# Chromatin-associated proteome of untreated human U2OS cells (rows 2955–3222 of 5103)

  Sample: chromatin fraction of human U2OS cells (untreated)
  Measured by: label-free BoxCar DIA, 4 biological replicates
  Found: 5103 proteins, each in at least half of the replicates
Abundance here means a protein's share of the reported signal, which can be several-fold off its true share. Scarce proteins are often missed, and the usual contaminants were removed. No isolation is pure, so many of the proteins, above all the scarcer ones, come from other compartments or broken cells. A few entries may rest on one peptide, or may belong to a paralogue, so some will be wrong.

| gene | share (ppm) | seen in |
| --- | --- | --- |
| FAU | 18 | 4/4 |
| OXSR1 | 18 | 4/4 |
| CD2AP | 18 | 4/4 |
| TLK1 | 18 | 4/4 |
| NDUFA10 | 18 | 4/4 |
| MPP7 | 18 | 4/4 |
| TMEM30B/TMEM30A | 18 | 4/4 |
| VPS33B | 18 | 4/4 |
| SPTB | 18 | 4/4 |
| CLIC4 | 18 | 4/4 |
| ABCB7 | 18 | 4/4 |
| CHID1 | 18 | 4/4 |
| RND3 | 18 | 4/4 |
| RFX2/RFX3 | 18 | 4/4 |
| ARHGAP17 | 18 | 4/4 |
| CSPG4 | 18 | 4/4 |
| REXO1 | 18 | 4/4 |
| NSDHL | 18 | 4/4 |
| ZNF143 | 18 | 4/4 |
| PRKACA | 18 | 4/4 |
| USP22 | 18 | 4/4 |
| PHF6 | 18 | 4/4 |
| TBL2 | 18 | 4/4 |
| GLRX3 | 18 | 4/4 |
| MAP3K20 | 18 | 4/4 |
| INF2 | 18 | 4/4 |
| SUGT1 | 18 | 4/4 |
| PDK3 | 18 | 4/4 |
| RPAP3 | 18 | 4/4 |
| DECR1 | 18 | 4/4 |
| AMPH | 18 | 4/4 |
| LIN9 | 18 | 4/4 |
| SLC30A7 | 18 | 4/4 |
| ITGA5 | 18 | 4/4 |
| NCOR1 | 18 | 4/4 |
| AKAP9 | 18 | 4/4 |
| EPS15 | 18 | 4/4 |
| BCAT2 | 18 | 4/4 |
| MRPS5 | 18 | 4/4 |
| IRF2BP2 | 18 | 4/4 |
| SMN1 | 18 | 4/4 |
| DHCR7 | 18 | 4/4 |
| GEMIN2 | 18 | 4/4 |
| S100A8 | 18 | 3/4 |
| VPS4B/FIGNL1/VPS4A | 18 | 4/4 |
| NUDC | 18 | 4/4 |
| MARS2 | 18 | 4/4 |
| TATDN1 | 18 | 4/4 |
| AFG2A | 18 | 4/4 |
| PTBP2 | 18 | 4/4 |
| TMX4 | 18 | 4/4 |
| SLC1A5 | 18 | 4/4 |
| ITPR2/ITPR3/ITPR1 | 18 | 4/4 |
| KLHDC4 | 18 | 3/4 |
| KNL1 | 18 | 4/4 |
| SH3PXD2B | 18 | 4/4 |
| LSS | 18 | 4/4 |
| ZBTB7B | 18 | 4/4 |
| CYB5A | 18 | 4/4 |
| IGSF3 | 18 | 4/4 |
| FKBP2 | 17 | 4/4 |
| MED18 | 17 | 4/4 |
| DNAJB6/DNAJB2 | 17 | 4/4 |
| ZNF496 | 17 | 4/4 |
| NOB1 | 17 | 4/4 |
| ICE1 | 17 | 4/4 |
| OPA3 | 17 | 4/4 |
| ZFHX3/ZFHX4 | 17 | 4/4 |
| COPS8 | 17 | 4/4 |
| PPIH | 17 | 4/4 |
| RSBN1L | 17 | 4/4 |
| CENPA | 17 | 4/4 |
| INTS6 | 17 | 4/4 |
| UNC119B | 17 | 4/4 |
| RNF7 | 17 | 4/4 |
| NFIX | 17 | 4/4 |
| CEP85 | 17 | 3/4 |
| KIAA1671 | 17 | 4/4 |
| ZBTB38 | 17 | 4/4 |
| MYORG | 17 | 4/4 |
| KIF18A | 17 | 4/4 |
| MYC | 17 | 4/4 |
| TRAPPC1 | 17 | 4/4 |
| ACTG1 | 17 | 3/4 |
| HSPG2 | 17 | 4/4 |
| RAB21 | 17 | 4/4 |
| ARMC8 | 17 | 4/4 |
| SCAMP3 | 17 | 4/4 |
| LIN37 | 17 | 4/4 |
| ATP6V1F | 17 | 2/4 |
| AUP1 | 17 | 4/4 |
| UBQLN2 | 17 | 4/4 |
| TNFAIP1 | 17 | 4/4 |
| PDCL3 | 17 | 4/4 |
| IPO4 | 17 | 4/4 |
| DBR1 | 17 | 4/4 |
| JRKL | 17 | 4/4 |
| FANCD2 | 17 | 4/4 |
| PARD6B | 17 | 4/4 |
| EMC9 | 17 | 4/4 |
| SYNE1/SYNE2 | 17 | 4/4 |
| NCK1 | 17 | 4/4 |
| TUBGCP2 | 17 | 4/4 |
| METTL3 | 17 | 4/4 |
| ZNF668 | 17 | 4/4 |
| WASHC5 | 17 | 4/4 |
| ZBTB20 | 17 | 4/4 |
| NAA35 | 17 | 4/4 |
| ATP6V1C1 | 17 | 4/4 |
| INPP5F | 17 | 4/4 |
| ELMO2 | 17 | 4/4 |
| RASA3 | 17 | 4/4 |
| GXYLT1 | 17 | 4/4 |
| SPDL1 | 17 | 4/4 |
| NF1 | 17 | 4/4 |
| SLC5A6 | 17 | 2/4 |
| ZEB1 | 17 | 4/4 |
| ACSL1 | 17 | 4/4 |
| MT-ND5 | 17 | 4/4 |
| PIDD1 | 17 | 4/4 |
| CBX2 | 17 | 4/4 |
| MPST | 17 | 4/4 |
| PRR12 | 17 | 4/4 |
| SMARCAD1 | 17 | 4/4 |
| RBM23 | 17 | 4/4 |
| EXT1 | 17 | 4/4 |
| VPS13C | 17 | 4/4 |
| SH3BP4 | 17 | 4/4 |
| LMAN1 | 17 | 4/4 |
| FUNDC2 | 17 | 4/4 |
| COPB1 | 17 | 4/4 |
| APOO | 17 | 4/4 |
| USP46 | 17 | 4/4 |
| SKIC2 | 17 | 4/4 |
| JUND | 17 | 4/4 |
| ATAD1 | 16 | 4/4 |
| USP6NL | 16 | 4/4 |
| SLC30A1 | 16 | 4/4 |
| CXADR | 16 | 4/4 |
| FAF1 | 16 | 4/4 |
| UBLCP1 | 16 | 4/4 |
| GZF1 | 16 | 4/4 |
| TMEM201 | 16 | 4/4 |
| FKBP8 | 16 | 4/4 |
| KATNA1 | 16 | 4/4 |
| PARP4 | 16 | 4/4 |
| C1GALT1 | 16 | 4/4 |
| PIK3C3 | 16 | 4/4 |
| ERAL1 | 16 | 4/4 |
| MT-ATP8 | 16 | 4/4 |
| GABPA | 16 | 4/4 |
| TIMM23 | 16 | 4/4 |
| ALG8 | 16 | 3/4 |
| COPS3 | 16 | 4/4 |
| SYNE3 | 16 | 4/4 |
| ACO1 | 16 | 4/4 |
| ZC3H3 | 16 | 4/4 |
| SLF2 | 16 | 4/4 |
| DHX34 | 16 | 4/4 |
| PRPF18 | 16 | 4/4 |
| RXRB | 16 | 4/4 |
| PSMB7 | 16 | 4/4 |
| ALG9 | 16 | 4/4 |
| MRPS14 | 16 | 4/4 |
| ERLIN2 | 16 | 4/4 |
| MCCC2 | 16 | 4/4 |
| B4GALT1 | 16 | 4/4 |
| RCN3 | 16 | 4/4 |
| ERGIC1 | 16 | 4/4 |
| FRMD5 | 16 | 4/4 |
| MYO1D | 16 | 4/4 |
| STRIP1 | 16 | 4/4 |
| FARS2 | 16 | 4/4 |
| MRPL28 | 16 | 4/4 |
| STX18 | 16 | 4/4 |
| MED31 | 16 | 4/4 |
| ACP1 | 16 | 3/4 |
| ARMC1 | 16 | 4/4 |
| IDH2 | 16 | 4/4 |
| ADAM9 | 16 | 4/4 |
| PIAS1/PIAS2 | 16 | 4/4 |
| AK3 | 16 | 4/4 |
| DOCK1 | 16 | 4/4 |
| PDE12 | 16 | 4/4 |
| ZC3H8 | 16 | 4/4 |
| PHF23 | 16 | 4/4 |
| ERVK3-1 | 16 | 4/4 |
| ATP5F1D | 16 | 4/4 |
| NAP1L4 | 16 | 4/4 |
| PDK2 | 16 | 4/4 |
| MBIP | 16 | 4/4 |
| RNASEH2A | 16 | 4/4 |
| LAMTOR1 | 16 | 4/4 |
| LIN54 | 16 | 4/4 |
| ZBTB40 | 16 | 4/4 |
| ZNF24 | 16 | 4/4 |
| NEMF | 16 | 4/4 |
| DTYMK | 16 | 3/4 |
| WDR11 | 16 | 4/4 |
| LCOR | 16 | 4/4 |
| MRPS28 | 16 | 4/4 |
| MICAL2 | 16 | 4/4 |
| RAB11FIP1 | 16 | 4/4 |
| DNAJB4 | 16 | 4/4 |
| FOXP4 | 16 | 4/4 |
| TUSC3 | 16 | 3/4 |
| TMEM275 | 16 | 2/4 |
| CLN6 | 16 | 4/4 |
| EMC10 | 16 | 4/4 |
| DPYSL2 | 16 | 4/4 |
| OSBPL3 | 16 | 4/4 |
| XRN1 | 16 | 4/4 |
| MSLN | 16 | 4/4 |
| VAT1 | 16 | 4/4 |
| TANC1 | 16 | 4/4 |
| PPA1 | 16 | 4/4 |
| MAN1A2 | 16 | 4/4 |
| DPAGT1 | 15 | 4/4 |
| NDUFB8 | 15 | 4/4 |
| KIDINS220 | 15 | 4/4 |
| ETFB | 15 | 4/4 |
| TRIP4 | 15 | 4/4 |
| B2M | 15 | 4/4 |
| RNF113A | 15 | 4/4 |
| LPCAT1 | 15 | 4/4 |
| NDUFA11 | 15 | 4/4 |
| MRPL10 | 15 | 4/4 |
| MRPL35 | 15 | 4/4 |
| GTF2IRD1 | 15 | 3/4 |
| TNRC6B | 15 | 4/4 |
| BICD2 | 15 | 4/4 |
| UNC45A | 15 | 4/4 |
| ZNHIT3 | 15 | 4/4 |
| SNX6 | 15 | 4/4 |
| TRIM4 | 15 | 4/4 |
| ZSCAN21 | 15 | 4/4 |
| TRAPPC2L | 15 | 4/4 |
| BCS1L | 15 | 4/4 |
| VPS41 | 15 | 4/4 |
| HELZ | 15 | 4/4 |
| RERE | 15 | 4/4 |
| DHRS4 | 15 | 4/4 |
| KAT14 | 15 | 4/4 |
| CD99 | 15 | 4/4 |
| ACOT13 | 15 | 4/4 |
| CHLSN | 15 | 4/4 |
| GULP1 | 15 | 4/4 |
| CPNE3 | 15 | 4/4 |
| ABCF3 | 15 | 4/4 |
| AFAP1/AFAP1L1 | 15 | 4/4 |
| RASSF7 | 15 | 3/4 |
| NELFA | 15 | 4/4 |
| KIFBP | 15 | 4/4 |
| ARAP1 | 15 | 4/4 |
| IST1 | 15 | 4/4 |
| LMF2 | 15 | 4/4 |
| FNDC3B | 15 | 4/4 |
| DYNLRB2/DYNLRB1 | 15 | 4/4 |
| TRMT1L | 15 | 4/4 |
| JAGN1 | 15 | 4/4 |
| KRIT1 | 15 | 4/4 |
| GOSR2 | 15 | 4/4 |
| PRR11 | 15 | 4/4 |
| CBX4 | 15 | 4/4 |
| SP1 | 15 | 4/4 |
| CHST14 | 15 | 4/4 |
| RB1 | 15 | 4/4 |
| RASAL2 | 15 | 4/4 |